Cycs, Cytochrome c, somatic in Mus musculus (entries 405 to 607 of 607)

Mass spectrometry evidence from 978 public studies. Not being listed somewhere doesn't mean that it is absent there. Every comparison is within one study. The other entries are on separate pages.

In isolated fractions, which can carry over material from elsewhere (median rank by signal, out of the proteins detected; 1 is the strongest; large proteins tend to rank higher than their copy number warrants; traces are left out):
• cancer-associated fibroblasts, culture medium — no. 240 of 3400 (1 study)
• brain, extracellular vesicles — no. 170 of 1700 (4 studies, 79 to 690)
• primary hepatocytes, insoluble fraction — no. 190 of 2200 (1 study)
• bone marrow, cytoplasm — no. 360 of 7300 (1 study)
• brain, nucleus — no. 230 of 3100 (1 study)
• cerebral cortex, synaptosomes — no. 350 of 6400 (2 studies, 86 to 610)
• liver, mitochondria — no. 180 of 1600 (9 studies, middle half 110 to 240)
• retina photoreceptor segments, photoreceptor segments — no. 240 of 3000 (1 study)
• hippocampus, cytosol — no. 390 of 7800 (1 study)
• triceps brachii muscle, myofibrillar fraction — no. 99 of 460 (1 study)
• striatum, crude synaptosomes — no. 140 of 830 (1 study)
• cerebral cortex, synaptoneurosomes — no. 360 of 5500 (2 studies)
• Neuro-2a cells, soluble fraction — no. 170 of 1300 (1 study)
• liver, cytoplasm — no. 400 of 6600 (1 study)
• cerebral cortex, cytosol — no. 460 of 8200 (1 study)
• pancreatic cancer cells, culture medium — no. 270 of 2800 (1 study)
• spinal cord, insoluble fraction — no. 320 of 3800 (1 study)
• bone marrow neutrophils, neutrophil extracellular traps (Mus musculus with SFTS virus) — no. 350 of 4200 (1 study)
• fibroblasts, culture medium — no. 240 of 1900 (2 studies, 230 to 240)
• cerebral cortex, synaptic membranes — no. 180 of 1100 (1 study)
• embryonic stem cells, nucleus — no. 360 of 4200 (3 studies, 340 to 780)
• C2C12 myotubes, culture medium — no. 190 of 1200 (1 study)
• embryonic fibroblasts, culture medium — no. 280 of 2300 (2 studies, 130 to 420)
• brain, membranes — no. 350 of 3700 (4 studies, 64 to 830)
• heart left ventricle, soluble fraction — no. 370 of 3800 (1 study)
• bone marrow neutrophils, neutrophil extracellular traps — no. 420 of 4600 (1 study)
• GT1-7 cells, light organelle pellet — no. 380 of 3500 (1 study)
• splenic dendritic cells, intracellular compartment — no. 240 of 1500 (1 study)
• frontal cortex, synaptosomes — no. 380 of 3000 (1 study)
• MC38 cells, culture medium — no. 300 of 1800 (1 study)
• skeletal muscle, integral membranes — no. 240 of 1100 (1 study)
• pancreatic cancer cell lines, culture medium — no. 180 of 650 (1 study)
• mesothelial cells, membranes — no. 580 of 6000 (1 study)
• kidney, integral membranes — no. 320 of 1700 (1 study)
• astrocytes, culture medium — no. 460 of 3400 (1 study)
• embryonic stem cells, nuclear extract — no. 420 of 2700 (1 study)
• hippocampus, FACS-sorted mossy fiber synaptosomes — no. 400 of 2400 (1 study)
• Melan-a cells, culture medium — no. 240 of 850 (1 study)
• bone marrow c-Kit+ cells, culture medium — no. 260 of 1000 (1 study)
• skeletal muscle, cytosol — no. 320 of 1500 (1 study)
• MIN6 cells, culture medium — no. 270 of 1100 (1 study)
• brain microvessels, microvascular fragments — no. 820 of 9100 (1 study)
• Tm1 cells, culture medium — no. 260 of 940 (1 study)
• cerebral cortex, synaptic fraction — no. 360 of 1700 (1 study)
• small intestinal epithelial cells, membranes — no. 710 of 6400 (1 study)
• lung, soluble fraction — no. 390 of 1900 (1 study)
• stem cells, chromatin — no. 590 of 4300 (1 study)
• intestinal organoids, mitochondria — no. 480 of 2700 (1 study)
• liver, nucleus — no. 500 of 2800 (1 study)
• hepatocytes, culture medium — no. 340 of 1200 (1 study)
• forebrain, integral membranes — no. 430 of 1900 (1 study)
• embryonic fibroblasts, chromatin gradient fraction 4 — no. 430 of 1900 (1 study)
• brain, synaptoneurosomes — no. 670 of 4300 (1 study)
• mesothelial cells, cytosol — no. 690 of 4200 (1 study)
• lung, insoluble fraction — no. 470 of 2000 (1 study)
• kidney tubular epithelial cells, mitochondria — no. 400 of 1400 (1 study)
• MH-S cells, extracellular vesicles — no. 710 of 4300 (1 study)
• striatum synaptosomes, synaptosomes — no. 550 of 2500 (1 study)
• hepatic stellate cells, cytosol — no. 820 of 3100 (1 study)
• brain endothelial cells, extracellular vesicles — no. 1100 of 4900 (1 study)
• C2C12 cells, cytoplasm — no. 1300 of 6900 (1 study)
• retina outer nuclear layer, outer nuclear layer — no. 910 of 3200 (1 study)
• embryonic stem cells, cytosol — no. 970 of 3300 (1 study)
• primary myoblasts, cytoplasm — no. 1100 of 3800 (1 study)

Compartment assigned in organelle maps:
• mitochondrion — cortical neurons, liver, E14TG2a cells, RAW264.7 cells

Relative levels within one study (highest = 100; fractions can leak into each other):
• heart mitochondria 100, brown adipose tissue mitochondria 91, kidney mitochondria 64, liver mitochondria 29
• left ventricle 100, right ventricle 91, left atrium 27, right atrium 25
• heart 100, kidney 65, skeletal muscle 64, telencephalon 53, down to spleen 27
• kidney 100, lung 12, thymus 8, spleen 6
• skeletal muscle 100, muscle-tendon junction 91, tendon 35
• kidney 100, brain 46, liver 41
• heart 100, skeletal muscle 44, kidney 34, liver 17, down to lung 3
• dorsal spinal cord 100, dorsal root ganglion 35, sciatic nerve 31, paw skin 17
• fractions of neural stem cells: nucleus 100, whole 36, cytosol 31
• retina 100, cone photoreceptors 40, rod photoreceptors 24
• fractions of 4T1 cells: motile vesicles 100, blebbisomes 61, large extracellular vesicles 4, 2800 g pellet 4, down to small extracellular vesicles 1

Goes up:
• high-fat diet vs regular chow diet, 6 months [aorta of Ldlr-deficient mice]: 1.9x (n=4)
• TLR9 ligand added vs none, in wild-type B cells stimulated with anti-IgM and anti-CD40 [splenic CD23+ B cells from mice, purified and stimulated in vitro]: 1.7x (n=4)
• TLR9 ligand added vs none, in Rock1 knockout B cells stimulated with anti-IgM and anti-CD40 [splenic CD23+ B cells from mice, purified and stimulated in vitro]: 1.6x (n=4)
• FOXO inhibitor vs none, both with L-carnitine under mTOR inhibitor for 5 days [single pre-implantation mouse embryos]: 1.7x (n=5)
• 5 days after Trypanosoma brucei brucei infection vs before infection, in haptoglobin-knockout mice [blood plasma of haptoglobin-knockout mice]: 2.1x (n=4)
• cold (5 °C) vs thermoneutral (30 °C), 3 weeks [small-protein-enriched blood plasma of male C57BL/6J mice]: 1.7x (n=8)
• malaria-associated ARDS at 7 days post-infection vs uninfected control [serum of adult male DBA/2 mice]: 8.2x (n=4)
• malaria-associated ARDS at 9 days post-infection vs uninfected control [serum of adult male DBA/2 mice]: 5.7x (n=4)
• malaria-associated ARDS at 9 days post-infection vs uninfected control [TCA/acetone-precipitated serum of adult male DBA/2 mice]: 2.7x (n=4)
• 4 weeks vs 1 week of age [brain of C57BL/6J mice]: 3.3x (n=9)
• cold (6 °C) for 7 days vs thermoneutrality (30 °C) [crude mitochondrial fraction from brown adipose tissue of adult mice]: 1.8x (n=3)
• 12 weeks high-fat diet vs chow diet, in wild type [brown adipose tissue of mice]: 1.4x (n=4)
• insulin (10 nM, 6 h) vs untreated [conditioned serum-free medium of differentiated C2C12 myotubes]: 1.6x (n=5)
• 24 h starvation vs untreated [cultured Kras-driven mouse cancer cells (PMXS vector control line)]: 1.4x (n=3)
• DSS colitis day 80 vs healthy [decellularized extracellular matrix of colon from mice]: 4.7x (n=5)
• wild-type C. rodentium-attached cells (6 dpi) vs uninfected [EpCAM+ colonic epithelial cells sorted from distal colon of C57BL/6 mice]: 2.1x (n=3)
• CRM12 C. rodentium-attached cells (6 dpi) vs uninfected [EpCAM+ colonic epithelial cells sorted from distal colon of C57BL/6 mice]: 1.7x (n=3)
• 2'-fucosyllactose supplementation vs none, both on a high-fat diet [faeces of mice]: 5x (n=9)
• Ssbp1 knockout vs control [ultrapure mitochondria isolated from hearts of 17-week-old mice]: 2x (n=5)
• LPS (24 h) vs untreated [immortalized mouse macrophages (wild type)]: 1.6x (n=3)
• 4 weeks vs 1 week of age [kidney of C57BL/6J mice]: 4.2x (n=10)
• Slc33a1 knockout with empty vector vs Slc33a1 cDNA add-back [Slc33a1 knockout KPK mouse lung cancer cells]: 2.2x (n=3)
• CDAHFD vs regular chow [liver of mice]: 1.6x (n=6)
• IMT vs vehicle, both on a high-fat diet [liver tissue of adult male C57BL/6N mice on a high-fat diet]: 1.6x (n=3)
• IMT vs vehicle, both on a chow diet [ultrapure mitochondria isolated from liver of adult male C57BL/6N mice on a chow diet]: 1.8x (n=3)
• IMT vs vehicle, both on a high-fat diet [ultrapure mitochondria isolated from liver of adult male C57BL/6N mice on a high-fat diet]: 1.7x (n=3)
• 4 weeks vs 1 week of age [liver of C57BL/6J mice]: 1.5x (n=10)
• p62 T352A knock-in vs p62 wild type, both with hepatocyte Atg7 knockout [cytoplasmic fraction of livers from 3-month-old C57BL/6 mice]: 2.3x
• IL-4 vs untreated [cultured primary mouse mast cells]: 1.9x (n=4)
• IgE and IL-4 vs untreated [cultured primary mouse mast cells]: 2.2x (n=4)
• IgE and IL-33 vs untreated [cultured primary mouse mast cells]: 2.1x (n=4)
• IL-4 and IL-33 vs untreated [cultured primary mouse mast cells]: 1.8x (n=4)
• IgE, IL-4 and IL-33 vs untreated [cultured primary mouse mast cells]: 1.8x (n=4)
• day 21 vs day 7 of osteogenic differentiation [matrix vesicles isolated from extracellular matrix of MC3T3-E1 mouse osteoblast cultures]: 1.8x (n=3)
• Ndufs4 knockout vs non-targeting control [allograft tumors of mouse melanoma cells grown in C57BL/6 mice]: 1.9x (n=4)
• postnatal day 15 vs day 10 [oocytes isolated from mouse ovaries]: 2x (n=6)
• anti-IL-17RA antibody vs vehicle gel, both with imiquimod [back skin of adult mice]: 1.5x (n=6)
• cold (5 °C) vs thermoneutral (30 °C), 3 weeks [subcutaneous white adipose tissue of male C57BL/6J mice]: 6.9x (n=5)
• oim/oim vs wild type, C57BL/6J background [tail tendon of 18-week-old female C57BL/6J mice, high-salt and SDS extract fraction]: 2.1x (n=3)
• corneal abrasion (18 h) vs basal, in Pax6+/- mutant mice [tears of adult male mice]: 2.1x (n=5)
• NHWD870 (4 mg/kg, 3 weeks) vs untreated [testis of six-week-old male C57 mice]: 1.6x (n=3)
• 5% protein vs 20% protein diet, both high-carbohydrate, wild type [white adipose tissue of mice]: 2.4x (n=4)

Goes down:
• Lactobacillus reuteri lysate vs untreated, day 8 of differentiation [3T3-L1 adipocytes differentiated in culture]: 2.1x (n=4)
• activated vs naive [primary B cells from mouse lymph nodes]: 2x (n=3)
• anti-CD40 (40 h) vs naive [B cells purified from lymph nodes of adult C57BL/6 mice]: 1.6x (n=3)
• anti-CD40 + IL-4 (40 h) vs naive [B cells purified from lymph nodes of adult C57BL/6 mice]: 2.5x (n=3)
• anti-IgM + IL-4 (40 h) vs naive [B cells purified from lymph nodes of adult C57BL/6 mice]: 2.2x (n=3)
• quizartinib (24 h) vs untreated [mouse Ba/F3 cells expressing FLT3-ITD with the insertion in the tyrosine kinase domain]: 1.6x (n=4)
• L-carnitine vs none, both under mTOR inhibitor for 5 days [single pre-implantation mouse embryos]: 1.9x (n=4)
• LPS (48 h) vs untreated, wild type [bone marrow-derived macrophages from mice]: 1.6x (n=3)
• NAE1 knockout vs wild type [activated CD8+ T cells from mice]: 2x (n=4)
• Cstb knockout vs wild type [cerebellar synaptosomes of postnatal day 14 mice]: 6.3x (n=5)
• Pex2 knockout vs control [cerebellum of 10-day-old mice]: 1.5x (n=5)
• Usp30 knockout vs wild type, IL-2 maintained [in vitro activated cytotoxic T lymphocytes from mouse, maintained in IL-2]: 5x (n=4)
• Usp30 knockout vs wild type, both restimulated with anti-CD3 for 4.5 h [in vitro activated cytotoxic T lymphocytes from mouse, maintained in IL-2]: 4.7x (n=4)
• Usp30 knockout vs wild type, both restimulated with anti-CD3 for 4.5 h plus cycloheximide [in vitro activated cytotoxic T lymphocytes from mouse, maintained in IL-2]: 5.2x (n=4)
• serum/LIF steady state vs 2iL ground state [mouse E14Tg2a embryonic stem cells]: 2.6x (n=3)
• 2iL to serum/LIF for 7 days vs 2iL [mouse E14Tg2a embryonic stem cells]: 2.2x (n=3)
• hypoxia (2% O2, 48 h) vs normoxia (20% O2) [mouse E14 embryonic stem cells cultured without feeders]: 2.4x (n=2)
• mTOR inhibitor (48 h) vs untreated [mouse E14 embryonic stem cells]: 1.8x (n=3)
• 8 weeks high-fat diet vs 8 weeks regular chow [epididymal visceral white adipose tissue of mice]: 3x (n=5)
• 4 weeks high-fat diet then 4 weeks chow vs 8 weeks regular chow [epididymal visceral white adipose tissue of mice]: 2.3x (n=5)
• cyclopiazonic acid (36 h) vs untreated [cranial motor neurons induced from mouse embryonic stem cells]: 1.7x (n=2)
• muscle-specific Taz knockout vs wild type, both on high-fat control diet [gastrocnemius muscle of adult male mice]: 1.9x (n=5)
• muscle-specific Taz knockout vs wild type, both on high-fat diet with fish oil [gastrocnemius muscle of adult male mice]: 1.8x (n=4)
• 48 h vs 0 h [mouse embryonic stem cell-derived gastruloids]: 2.3x (n=3)
• 72 h vs 0 h [mouse embryonic stem cell-derived gastruloids]: 2.8x (n=3)
• 96 h vs 0 h [mouse embryonic stem cell-derived gastruloids]: 1.8x (n=3)
• medium from Atg7 knockout adipocytes vs medium from wild type adipocytes, both on high-fat diet [medium conditioned for 24 h by gonadal white adipose tissue adipocytes from high-fat-diet-fed mice]: 3.1x (n=4)
• heterozygous Chchd10 mutant knock-in vs wild type [heart tissue of mice]: 3.2x (n=4)
• Rbm20 P635L knock-in vs wild type [NP-40 soluble fraction of left ventricles of 14-17 week old mice]: 1.6x (n=6)
• Rbm20 R636Q knock-in vs wild type [NP-40 soluble fraction of left ventricles of 14-17 week old mice]: 1.5x (n=6)
• unilateral ureteral obstruction vs sham operation [kidney of adult mice]: 5.4x (n=5)
• postnatal day 1 vs embryonic day 15.5, wild type [whole lenses of postnatal day 1 C57BL/6J mice vs whole lenses of embryonic day 15.5 C57BL/6J mice]: 1.9x (n=3)
• postnatal day 30 vs postnatal day 1, wild type [whole lenses of postnatal day 30 C57BL/6J mice vs whole lenses of postnatal day 1 C57BL/6J mice]: 2.2x (n=3)
• Apc/Smad4 intestinal cancer cachexia vs wild-type littermates, males [liver of C57BL/6N-background mice]: 1.3x (n=2)
• SEKI melanoma xenograft cachexia vs tumour-free controls, males [liver of BALB/c nude mice]: 1.4x (n=2)
• tirapazamine-resistant subline (kept in 5 µM tirapazamine) vs parental line [mouse MH22a hepatoma cells]: 1.4x (n=3)
• lean-mouse adipocyte EVs (SEC) vs vehicle [SILAC heavy-labelled mouse MIN6 insulinoma cells]: 2.5x (n=4)
• 4F mini-oocytes (day 21) vs in vivo fully grown oocytes [oocyte-like cells (mini-oocytes) induced in culture from mouse embryonic stem cells vs fully grown oocytes collected from ovaries of mice]: 1.6x (n=3)
• 24 h activation with anti-CD3/CD28 vs resting, young mice [naive CD4+ T cells purified from spleens of mice]: 1.7x (n=3)
• postnatal day 5 vs day 2 [oocytes isolated from mouse ovaries]: 1.6x (n=6)
• postnatal day 10 vs day 5 [oocytes isolated from mouse ovaries]: 1.8x (n=6)
• 24 h 2D culture of primary hepatocytes vs whole liver [primary hepatocytes isolated from liver of adult male C57BL/6NTac mice and 2D-cultured vs liver of adult male C57BL/6NTac mice]: 1.6x (n=8)
• heat stress vs control [mouse RAW264.7 macrophage cells]: 1.5x (n=3)
• Pkp2 conditional knockout vs control [right ventricle of mice]: 1.6x (n=5)
• zygotene vs leptotene spermatocytes [sorted male germ cells from mouse testis]: 1.8x (n=3)

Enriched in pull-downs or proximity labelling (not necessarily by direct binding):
• doxycycline-induced V2 complementation vs no doxycycline [BiCAP GFP-trap pull-downs of FAM134B1-Venus fragment complexes from C2C12 myotubes]: 3.4x (n=4)
• BirA*-LSD1 pull-down vs BirA*-NLS, before retinoic acid [streptavidin pull-downs from mouse embryonic stem cells stably expressing BirA* fusion proteins]: 2.1x (n=4)
• SSBP1 antibody vs PABPC1 antibody [antibody-guided proximity-labeling pull-downs from mouse RAW264.7 macrophage cells]: 3.4x (n=3)

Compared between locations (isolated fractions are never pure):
• MoVes vs small EVs [extracellular vesicles from mouse 4T1 breast cancer cells]: 100x higher (n=3)
• MoVes vs large EVs [extracellular vesicles from mouse 4T1 breast cancer cells]: 21x higher (n=3)
• MDVs vs parental mitochondria, PINK1 wild-type [Mus musculus brain]: 2.5x lower (n=3)
• MDVs vs parental mitochondria, PINK1 knockout [Mus musculus brain]: 4.5x lower (n=3)
• isolated brain endothelial cells vs full brain tissue [Mus musculus]: 1.9x lower (n=4)
• GFP-positive interneurons vs GFP-negative cells, both from sham mice [Mus musculus]: 1.5x lower (n=6)
• GFP-positive interneurons vs GFP-negative cells, both sham [Mus musculus]: 1.8x lower (n=6)
• dorsal spinal cord vs dorsal root ganglia [Mus musculus]: 2.8x higher (n=6)
• heart vs skeletal muscle [Mus musculus]: 1.6x higher (n=4)
• kidney vs liver [Mus musculus mitochondria]: 2.5x higher (n=5)
• kidney vs brain [Mus musculus]: 2.1x higher (n=2)
• kidney vs liver, ZT4 [Mus musculus nuclear extract]: 2.4x higher (n=3)
• abscess vs cortex, 4 days post infection [Mus musculus]: 2.9x lower (n=3)
• left atrium vs left ventricle [heart tissue of mice]: 3.4x lower (n=3)
• liver vs heart [Mus musculus mitochondria]: 3.6x lower (n=5)
• liver vs kidney [Mus musculus]: 1.5x lower (n=4)
• lung vs kidney [Mus musculus]: 9.1x lower (n=3)
• lung vs liver, ZT7 [Mus musculus nuclear extract]: 4.8x lower (n=3)
• lung vs liver, ZT10 [Mus musculus nuclear extract]: 5.3x lower (n=3)
• mesangial cells vs endothelial cells [Mus musculus]: 1.6x higher (n=5)
• nucleus vs whole cell input [mouse neural stem cells]: 2.5x higher (n=4)
• nucleus vs cytosol [mouse neural stem cells]: 3.1x higher (n=4)
• outer nuclear layer vs photoreceptor segments, in control mice [Mus musculus]: 5.3x lower (n=6)
• right atrium vs right ventricle [heart tissue of mice]: 3.4x lower (n=3)
• TIS vs parental cell lysate [Mus musculus T-cell blasts]: 9.1x lower (n=3)
• exosomes vs parental cell lysate [Mus musculus T-cell blasts]: 36x lower (n=3)
• TIS vs parental cell lysate [Mus musculus T-cell blasts]: quantified only in CD8 T cells (n=3)
• exosomes vs parental cell lysate [Mus musculus T-cell blasts]: 2.4x lower (n=3)
• tendon vs central muscle [soleus muscle of mice, dissected into parts]: 2.3x lower (n=4)
• tendon vs muscle-tendon junction [soleus muscle of mice, dissected into parts]: 3.1x lower (n=4)

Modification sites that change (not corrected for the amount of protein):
• S48 phosphorylation (P62897): dexamethasone vs untreated, both insulin-stimulated [mouse 3T3-L1 adipocytes differentiated in culture]: 1.6x higher (n=4)
• S48 phosphorylation (P62897): dexamethasone vs untreated, both unstimulated [mouse 3T3-L1 adipocytes differentiated in culture]: 1.7x higher (n=4)
• Y98 phosphorylation (P62897): chronic insulin vs untreated, both insulin-stimulated [mouse 3T3-L1 adipocytes differentiated in culture]: 2.3x higher (n=4)
• Y98 phosphorylation (P62897): dexamethasone vs untreated, both insulin-stimulated [mouse 3T3-L1 adipocytes differentiated in culture]: 1.9x higher (n=4)
• Y98 phosphorylation (P62897): TNF vs untreated, both insulin-stimulated [mouse 3T3-L1 adipocytes differentiated in culture]: 2.5x lower (n=4)
• Y98 phosphorylation (P62897): TNF vs untreated, both unstimulated [mouse 3T3-L1 adipocytes differentiated in culture]: 2.3x lower (n=4)
• Y98 phosphotyrosine (P62897): Fgfr2 lacking exon 18 vs full-length Fgfr2 [mouse NMuMG mammary epithelial cells stably expressing the indicated construct]: 2x higher (n=3)